l(2)k09848 LD47540p in Drosophila melanogaster [Q7K4B2]

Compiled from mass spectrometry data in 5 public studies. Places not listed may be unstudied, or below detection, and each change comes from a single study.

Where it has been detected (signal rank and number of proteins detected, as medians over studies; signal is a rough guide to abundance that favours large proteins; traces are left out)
prepupa — #3900 of 6900 (1 study)

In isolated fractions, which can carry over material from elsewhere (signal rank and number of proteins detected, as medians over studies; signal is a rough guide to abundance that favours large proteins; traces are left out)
Kc167 cells, nucleus — #830 of 3600 (1 study)
L2-4 cells, final pellet — #870 of 3300 (1 study)

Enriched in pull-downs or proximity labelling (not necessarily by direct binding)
H2A.Z-FlagHA pull-down vs control pull-down, in anti-FLAG pull-downs from Drosophila melanogaster ovaries: quantified only in H2A.Z bait (n=3)
formaldehyde crosslinked vs non-crosslinked, in oligo-dT polyA+ RNA pull-downs from Drosophila S2 cells: quantified only in FA (n=3)